Title: Gpr15lg – Protein GPR15LG in Mus musculus

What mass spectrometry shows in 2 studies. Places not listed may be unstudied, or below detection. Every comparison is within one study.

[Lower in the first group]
* decellularized extracellular matrix of colon from mice | DSS colitis day 10 vs healthy | 9.4× (n=5)
* decellularized extracellular matrix of colon from mice | DSS colitis day 38 vs healthy | 7.7× (n=5)
* decellularized extracellular matrix of colon from mice | DSS colitis day 80 vs healthy | 7.5× (n=5)
* epididymal visceral white adipose tissue of mice | 4 weeks high-fat diet then 4 weeks chow vs 8 weeks regular chow | 3.7× (n=5)